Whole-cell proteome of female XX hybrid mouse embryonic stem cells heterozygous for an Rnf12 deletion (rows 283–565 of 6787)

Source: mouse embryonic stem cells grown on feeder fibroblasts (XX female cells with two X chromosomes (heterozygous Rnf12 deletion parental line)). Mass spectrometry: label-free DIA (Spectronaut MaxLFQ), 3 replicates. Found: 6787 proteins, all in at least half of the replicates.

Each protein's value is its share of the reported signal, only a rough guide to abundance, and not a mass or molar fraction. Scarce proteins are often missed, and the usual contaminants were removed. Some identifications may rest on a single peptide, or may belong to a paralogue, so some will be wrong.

rank	gene	name	share (%)
283	Rplp1	Large ribosomal subunit protein P1	0.06
284	Tpt1	Translationally-controlled tumor protein	0.06
285	Atic	Bifunctional purine biosynthesis protein ATIC	0.06
286	Rps20	Small ribosomal subunit protein uS10	0.059
287	Snd1	Staphylococcal nuclease domain-containing protein 1	0.059
288	Dync1h1	Cytoplasmic dynein 1 heavy chain 1	0.059
289	Atp1a1	Sodium/potassium-transporting ATPase subunit alpha-1	0.059
290	Atp5mf	ATP synthase F(0) complex subunit f, mitochondrial	0.058
291	Top1	DNA topoisomerase 1	0.058
292	Ilf2	Interleukin enhancer-binding factor 2	0.058
293	Nup98	Nuclear pore complex protein Nup98-Nup96	0.057
294	Hnrnpdl	Heterogeneous nuclear ribonucleoprotein D-like	0.057
295	Utp14a	U3 small nucleolar RNA-associated protein 14 homolog A	0.057
296	Raly	RNA-binding protein Raly	0.057
297	Mthfd1	C-1-tetrahydrofolate synthase, cytoplasmic	0.057
298	Eif4g1	Isoform of Q6NZJ6, Eukaryotic translation initiation factor 4 gamma 1	0.057
299	Hnrnph2	Heterogeneous nuclear ribonucleoprotein H2	0.057
300	Prkcsh	Glucosidase 2 subunit beta	0.056
301	Srsf3	Serine/arginine-rich splicing factor 3	0.056
302	Acin1	Apoptotic chromatin condensation inducer in the nucleus	0.056
303	Gtpbp4	GTP-binding protein 4	0.055
304	Pum3	Pumilio homolog 3	0.055
305	Xpo1	Exportin-1	0.055
306	Rbmxl2	RNA-binding motif protein, X-linked-like 2	0.055
307	Rps17	Small ribosomal subunit protein eS17	0.055
308	Srsf2	Serine/arginine-rich splicing factor 2	0.055
309	Sod2	Superoxide dismutase [Mn], mitochondrial	0.054
310	Rpn2	Dolichyl-diphosphooligosaccharide--protein glycosyltransferase subunit 2	0.054
311	Cyb5r3	NADH-cytochrome b5 reductase 3	0.054
312	Actn1	Alpha-actinin-1	0.054
313	Snrpd2	Small nuclear ribonucleoprotein Sm D2	0.053
314	Snrpa	U1 small nuclear ribonucleoprotein A	0.053
315	Eif2s2	Eukaryotic translation initiation factor 2 subunit 2	0.053
316	Utp20	Small subunit processome component 20 homolog	0.053
317	Mcm7	DNA replication licensing factor MCM7	0.052
318	Cox4i1	Cytochrome c oxidase subunit 4 isoform 1, mitochondrial	0.052
319	Ftsj3	pre-rRNA 2'-O-ribose RNA methyltransferase FTSJ3	0.052
320	Ywhaz	14-3-3 protein zeta/delta	0.052
321	Mif	Macrophage migration inhibitory factor	0.052
322	Esrrb	Steroid hormone receptor ERR2	0.052
323	Tomm22	Mitochondrial import receptor subunit TOM22 homolog	0.052
324	Rbm3	RNA-binding protein 3	0.052
325	Emd	Emerin	0.052
326	Mcm5	DNA replication licensing factor MCM5	0.051
327	Nup93	Nuclear pore complex protein Nup93	0.051
328	Nap1l1	Nucleosome assembly protein 1-like 1	0.051
329	Mcm6	DNA replication licensing factor MCM6	0.051
330	Rpl22	Large ribosomal subunit protein eL22	0.051
331	Ass1	Argininosuccinate synthase	0.051
332	Ddb1	DNA damage-binding protein 1	0.051
333	Cbx3	Chromobox protein homolog 3	0.051
334	Mdn1	Midasin	0.05
335	Ssrp1	FACT complex subunit SSRP1	0.05
336	Ipo5	Importin-5	0.05
337	Paics	Bifunctional phosphoribosylaminoimidazole carboxylase/phosphoribosylaminoimidazole succinocarboxamide synthetase	0.05
338	Alyref	THO complex subunit 4	0.05
339	Rps24	Small ribosomal subunit protein eS24	0.049
340	Rpl14	Large ribosomal subunit protein eL14	0.049
341	Impdh2	Inosine-5'-monophosphate dehydrogenase 2	0.049
342	Ckap4	Cytoskeleton-associated protein 4	0.049
343	Tra2b	Transformer-2 protein homolog beta	0.049
344	Rpl36	Large ribosomal subunit protein eL36	0.049
345	Anxa2	Annexin A2	0.049
346	Eef1b	Elongation factor 1-beta	0.048
347	Rangap1	Ran GTPase-activating protein 1	0.048
348	H2ac21	Histone H2A type 2-B	0.048
349	Rps21	Small ribosomal subunit protein eS21	0.048
350	Rrs1	Ribosome biogenesis regulatory protein homolog	0.048
351	Rbm25	RNA-binding protein 25	0.048
352	Nme2	Nucleoside diphosphate kinase B	0.048
353	Snrpa1	U2 small nuclear ribonucleoprotein A'	0.048
354	Hk2	Hexokinase-2	0.048
355	Tcof1	Treacle protein	0.048
356	Numa1	Nuclear mitotic apparatus protein 1	0.047
357	Nsun2	RNA cytosine C(5)-methyltransferase NSUN2	0.047
358	Ddx39b	Spliceosome RNA helicase Ddx39b	0.047
359	Usp1	Ubiquitin carboxyl-terminal hydrolase 1	0.047
360	Cad	Multifunctional protein CAD	0.047
361	Cse1l	Exportin-2	0.047
362	Sod1	Superoxide dismutase [Cu-Zn]	0.046
363	Ddx27	Probable ATP-dependent RNA helicase DDX27	0.046
364	Idh3a	Isocitrate dehydrogenase [NAD] subunit alpha, mitochondrial	0.046
365	Hadha	Trifunctional enzyme subunit alpha, mitochondrial	0.046
366	Srsf7	Serine/arginine-rich splicing factor 7	0.046
367	Hnrnpa0	Heterogeneous nuclear ribonucleoprotein A0	0.046
368	Uqcrc2	Cytochrome b-c1 complex subunit 2, mitochondrial	0.046
369	Nup205	Isoform of A0A0J9YUD5, Nucleoporin 205	0.046
370	Gart	Trifunctional purine biosynthetic protein adenosine-3	0.046
371	Rdx	Radixin	0.046
372	Myef2	Myelin expression factor 2	0.046
373	Polr2a	DNA-directed RNA polymerase II subunit RPB1	0.045
374	Rps26	Small ribosomal subunit protein eS26	0.045
375	Cdc5l	Cell division cycle 5-like protein	0.045
376	Akr1b1	Aldo-keto reductase family 1 member B1	0.045
377	Lyar	Cell growth-regulating nucleolar protein	0.045
378	Uhrf1	E3 ubiquitin-protein ligase UHRF1	0.045
379	Smarca4	SWI/SNF-related matrix-associated actin-dependent regulator of chromatin subfamily A member 4	0.045
380	Cox5a	Cytochrome c oxidase subunit 5A, mitochondrial	0.044
381	Naca	Nascent polypeptide-associated complex subunit alpha, muscle-specific form	0.044
382	Rbm39	RNA-binding protein 39	0.044
383	Rnps1	RNA-binding protein with serine-rich domain 1	0.044
384	Dlst	Dihydrolipoyllysine-residue succinyltransferase component of 2-oxoglutarate dehydrogenase complex, mitochondrial	0.044
385	Erh	Enhancer of rudimentary homolog	0.043
386	Uqcrc1	Cytochrome b-c1 complex subunit 1, mitochondrial	0.043
387	Rps15	Small ribosomal subunit protein uS19	0.043
388	Nudc	Nuclear migration protein nudC	0.043
389	Nup133	Nuclear pore complex protein Nup133	0.043
390	Nifk	MKI67 FHA domain-interacting nucleolar phosphoprotein	0.043
391	Atp5mg	ATP synthase F(0) complex subunit g, mitochondrial	0.043
392	Mcm4	DNA replication licensing factor MCM4	0.042
393	Sdha	Succinate dehydrogenase [ubiquinone] flavoprotein subunit, mitochondrial	0.042
394	Rrbp1	Ribosome-binding protein 1	0.042
395	Pola1	DNA polymerase alpha catalytic subunit	0.042
396	Hsph1	Heat shock protein 105 kDa	0.042
397	Rpl32	Large ribosomal subunit protein eL32	0.042
398	Pcbp1	Poly(rC)-binding protein 1	0.042
399	Arf1	ADP-ribosylation factor 1	0.042
400	Mthfd1l	Monofunctional C1-tetrahydrofolate synthase, mitochondrial	0.042
401	Ndufa4	Cytochrome c oxidase subunit NDUFA4	0.042
402	Eif3b	Eukaryotic translation initiation factor 3 subunit B	0.042
403	Fh	Fumarate hydratase, mitochondrial	0.042
404	Nup155	Nuclear pore complex protein Nup155	0.042
405	Rps5	Small ribosomal subunit protein uS7	0.042
406	Tomm70	Mitochondrial import receptor subunit TOM70	0.042
407	Mcm2	DNA replication licensing factor MCM2	0.042
408	Atp5po	ATP synthase peripheral stalk subunit OSCP, mitochondrial	0.042
409	Ppp2r1a	Serine/threonine-protein phosphatase 2A 65 kDa regulatory subunit A alpha isoform	0.042
410	Hnrnpul2	Heterogeneous nuclear ribonucleoprotein U-like protein 2	0.041
411	Mtrex	Exosome RNA helicase MTR4	0.041
412	Bclaf1	Bcl-2-associated transcription factor 1	0.041
413	Smc3	Structural maintenance of chromosomes protein 3	0.041
414	U2surp	U2 snRNP-associated SURP motif-containing protein	0.041
415	Hcfc1	Host cell factor 1	0.041
416	Rcn1	Reticulocalbin-1	0.041
417	Eif3e	Eukaryotic translation initiation factor 3 subunit E	0.041
418	Pycr2	Pyrroline-5-carboxylate reductase 2	0.041
419	Banf1	Barrier-to-autointegration factor	0.041
420	Rrp12	RRP12-like protein	0.04
421	Puf60	Poly(U)-binding-splicing factor PUF60	0.04
422	Hells	Lymphocyte-specific helicase	0.04
423	Srsf4	Serine/arginine-rich splicing factor 4	0.04
424	Caprin1	Caprin-1	0.04
425	Ebna1bp2	Probable rRNA-processing protein EBP2	0.04
426	Stoml2	Stomatin-like protein 2, mitochondrial	0.04
427	Eprs1	Bifunctional glutamate/proline--tRNA ligase	0.04
428	Smarca1	SWI/SNF-related matrix-associated actin-dependent regulator of chromatin subfamily A member 1	0.04
429	Rrp1b	Ribosomal RNA processing protein 1 homolog B	0.04
430	Grpel1	GrpE protein homolog 1, mitochondrial	0.04
431	Smc1a	Structural maintenance of chromosomes protein 1A	0.039
432	Trip12	E3 ubiquitin-protein ligase TRIP12	0.039
433	Acly	Isoform of Q91V92, ATP-citrate synthase	0.039
434	Dlat	Dihydrolipoyllysine-residue acetyltransferase component of pyruvate dehydrogenase complex, mitochondrial	0.039
435	Sarnp	SAP domain-containing ribonucleoprotein	0.039
436	Fubp1	Isoform of Q91WJ8, Far upstream element-binding protein 1	0.039
437	Nup107	Nuclear pore complex protein Nup107	0.039
438	Eif2s3x	Eukaryotic translation initiation factor 2 subunit 3, X-linked	0.038
439	Sall4	Sal-like protein 4	0.038
440	Hadhb	Trifunctional enzyme subunit beta, mitochondrial	0.038
441	Etfb	Electron transfer flavoprotein subunit beta	0.038
442	Sec61b	Protein transport protein Sec61 subunit beta	0.038
443	Wdr43	WD repeat-containing protein 43	0.038
444	Atp5f1d	ATP synthase F(1) complex subunit delta, mitochondrial	0.038
445	Uqcrfs1	Cytochrome b-c1 complex subunit Rieske, mitochondrial	0.038
446	Msh6	DNA mismatch repair protein Msh6	0.038
447	Usp7	Isoform of Q6A4J8, Ubiquitin carboxyl-terminal hydrolase 7	0.038
448	Xrn2	5'-3' exoribonuclease 2	0.038
449	Gsta4	Glutathione S-transferase A4	0.038
450	Snrpe	Small nuclear ribonucleoprotein E	0.038
451	Atp1a3	Sodium/potassium-transporting ATPase subunit alpha-3	0.038
452	Cox6c	Cytochrome c oxidase subunit 6C	0.037
453	Dars1	Aspartate--tRNA ligase, cytoplasmic	0.037
454	Slc3a2	Amino acid transporter heavy chain SLC3A2	0.037
455	Psmd2	26S proteasome non-ATPase regulatory subunit 2	0.037
456	Ppa1	Inorganic pyrophosphatase	0.037
457	Tpm3	Isoform of P21107, Tropomyosin alpha-3 chain	0.037
458	Rpl24	Large ribosomal subunit protein eL24	0.037
459	Bop1	Ribosome biogenesis protein BOP1	0.037
460	Ifitm2	Interferon-induced transmembrane protein 2	0.037
461	Psmc2	26S proteasome regulatory subunit 7	0.037
462	Psip1	PC4 and SFRS1-interacting protein	0.037
463	Fau	Ubiquitin-like FUBI-ribosomal protein eS30 fusion protein	0.037
464	Fxr1	RNA-binding protein FXR1	0.037
465	Ddost	Dolichyl-diphosphooligosaccharide--protein glycosyltransferase 48 kDa subunit	0.037
466	Ubtf	Isoform of P25976, Nucleolar transcription factor 1	0.036
467	Lbr	Delta(14)-sterol reductase LBR	0.036
468	Hsd17b10	Isoform of O08756, 17beta-hydroxysteroid dehydrogenase type 10/short chain L-3-hydroxyacyl-CoA dehydrogenase	0.036
469	Sucla2	Succinate--CoA ligase [ADP-forming] subunit beta, mitochondrial	0.036
470	Ywhaq	14-3-3 protein theta	0.036
471	Calu	Calumenin	0.036
472	Ap2b1	AP-2 complex subunit beta	0.036
473	Prdx3	Thioredoxin-dependent peroxide reductase, mitochondrial	0.036
474	Atad3a	ATPase family AAA domain-containing protein 3A	0.036
475	Atrx	Transcriptional regulator ATRX	0.036
476	Hmgb2	High mobility group protein B2	0.036
477	Kars1	Lysine--tRNA ligase	0.036
478	Etfa	Electron transfer flavoprotein subunit alpha, mitochondrial	0.036
479	Son	Isoform of Q9QX47, Protein SON	0.035
480	Sf3a3	Splicing factor 3A subunit 3	0.035
481	Bsg	Basigin	0.035
482	Ahsa1	Activator of 90 kDa heat shock protein ATPase homolog 1	0.035
483	Srm	Spermidine synthase	0.035
484	Eif3c	Eukaryotic translation initiation factor 3 subunit C	0.035
485	Gpd2	Glycerol-3-phosphate dehydrogenase, mitochondrial	0.035
486	Ctnnd1	Catenin delta-1	0.034
487	Prdx6	Isoform of O08709, Peroxiredoxin-6	0.034
488	Hmox1	Heme oxygenase 1	0.034
489	Rpl38	Large ribosomal subunit protein eL38	0.034
490	Gdi2	Rab GDP dissociation inhibitor beta	0.034
491	Ctnnb1	Catenin beta-1	0.034
492	Gar1	H/ACA ribonucleoprotein complex subunit 1	0.034
493	Ahctf1	Protein ELYS	0.034
494	Cebpz	CCAAT/enhancer-binding protein zeta	0.034
495	Hdac2	Histone deacetylase 2	0.034
496	Uggt1	UDP-glucose:glycoprotein glucosyltransferase 1	0.033
497	Eif3l	Eukaryotic translation initiation factor 3 subunit L	0.033
498	Mrto4	mRNA turnover protein 4 homolog	0.033
499	Mme	Neprilysin	0.033
500	Ybx2	Isoform of Q9Z2C8, Y box protein 2	0.033
501	Safb	Scaffold attachment factor B1	0.033
502	Rbbp4	Histone-binding protein RBBP4	0.033
503	Polr1a	DNA-directed RNA polymerase I subunit RPA1	0.033
504	Rps23	Small ribosomal subunit protein uS12	0.033
505	Bms1	BMS1 homolog, ribosome assembly protein (Yeast)	0.032
506	Pes1	Pescadillo homolog	0.032
507	Pgrmc1	Membrane-associated progesterone receptor component 1	0.032
508	Dnmt3a	DNA (cytosine-5)-methyltransferase 3A	0.032
509	Cacybp	Calcyclin-binding protein	0.032
510	Srrt	Serrate RNA effector molecule homolog	0.032
511	Dnttip2	Deoxynucleotidyltransferase terminal-interacting protein 2	0.032
512	Arid1a	Isoform of A2BH40, AT-rich interactive domain-containing protein 1A	0.032
513	Tpm1	Isoform of P58771, Tropomyosin alpha-1 chain	0.032
514	Wdr36	Isoform of Q3TAQ9, WD repeat domain 36	0.032
515	Psma1	Proteasome subunit alpha type-1	0.032
516	Pnn	Pinin	0.032
517	Psmc3	26S proteasome regulatory subunit 6A	0.032
518	Brix1	Ribosome biogenesis protein BRX1 homolog	0.031
519	Psmc5	26S proteasome regulatory subunit 8	0.031
520	Ndufs1	NADH-ubiquinone oxidoreductase 75 kDa subunit, mitochondrial	0.031
521	Gosr1	Golgi SNAP receptor complex member 1	0.031
522	Cand1	Cullin-associated NEDD8-dissociated protein 1	0.031
523	Prpf6	Pre-mRNA-processing factor 6	0.031
524	Rab11b	Ras-related protein Rab-11B	0.031
525	Iars1	Isoleucine--tRNA ligase, cytoplasmic	0.031
526	Tpi1	Triosephosphate isomerase	0.031
527	Ppid	Peptidyl-prolyl cis-trans isomerase D	0.031
528	Ogdh	2-oxoglutarate dehydrogenase complex component E1	0.031
529	Prdx2	Peroxiredoxin-2	0.03
530	Lamc1	Isoform of P02468, Laminin subunit gamma-1	0.03
531	Dld	Dihydrolipoyl dehydrogenase, mitochondrial	0.03
532	Krt8	Keratin, type II cytoskeletal 8	0.03
533	Csnk2a1	Casein kinase II subunit alpha	0.03
534	Eif3g	Eukaryotic translation initiation factor 3 subunit G	0.03
535	Rpl35	Large ribosomal subunit protein uL29	0.03
536	Fkbp3	Peptidyl-prolyl cis-trans isomerase FKBP3	0.03
537	Msh2	DNA mismatch repair protein Msh2	0.03
538	Nol6	Nucleolar protein 6	0.03
539	Msn	Moesin	0.03
540	Ddx1	ATP-dependent RNA helicase DDX1	0.03
541	Apoe	Apolipoprotein E	0.03
542	Mtco2	Cytochrome c oxidase subunit 2	0.03
543	Snrpf	Small nuclear ribonucleoprotein F	0.03
544	Nomo1	BOS complex subunit NOMO1	0.03
545	Ap2a1	AP-2 complex subunit alpha-1	0.03
546	Atp5me	ATP synthase F(0) complex subunit e, mitochondrial	0.03
547	Sin3a	Paired amphipathic helix protein Sin3a	0.03
548	Psmd1	26S proteasome non-ATPase regulatory subunit 1	0.029
549	Hdlbp	Vigilin	0.029
550	Pebp1	Phosphatidylethanolamine-binding protein 1	0.029
551	Gfm1	Elongation factor G, mitochondrial	0.029
552	Slc25a13	Electrogenic aspartate/glutamate antiporter SLC25A13, mitochondrial	0.029
553	Aatf	Protein AATF	0.029
554	Alpl	Alkaline phosphatase, tissue-nonspecific isozyme	0.029
555	Psmc1	26S proteasome regulatory subunit 4	0.029
556	Prpf40a	Pre-mRNA-processing factor 40 homolog A	0.029
557	Pabpn1	Polyadenylate-binding protein 2	0.029
558	Nup153	Nuclear pore complex protein Nup153	0.029
559	Idh3b	Isocitrate dehydrogenase	0.029
560	Tagln2	Transgelin-2	0.028
561	Etf1	Eukaryotic peptide chain release factor subunit 1	0.028
562	Magoh	Protein mago nashi homolog	0.028
563	Rpl21	Large ribosomal subunit protein eL21	0.028
564	Psmd11	26S proteasome non-ATPase regulatory subunit 11	0.028
565	Bcap31	B-cell receptor-associated protein 31	0.028